At4g31170 (RAF-like MAPKKK 28), Arabidopsis thaliana

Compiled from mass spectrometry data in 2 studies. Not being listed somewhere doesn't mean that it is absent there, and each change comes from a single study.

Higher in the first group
- nitrogen starvation vs control with nitrogen — Arabidopsis thaliana Col-0 plants — 1.6× (n=4)
- nitrogen starvation vs control with nitrogen, in atg5 knockout — Arabidopsis thaliana plants — 2.8× (n=4)

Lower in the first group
- 10 mM KNO3 vs 1 mM KNO3, in anac mutant — roots of 11-day-old Arabidopsis thaliana seedlings — 1.6× (n=3)
- nitrogen starvation vs control with nitrogen, in atg7 knockout — Arabidopsis thaliana plants — quantified only in atg7 control (n=4)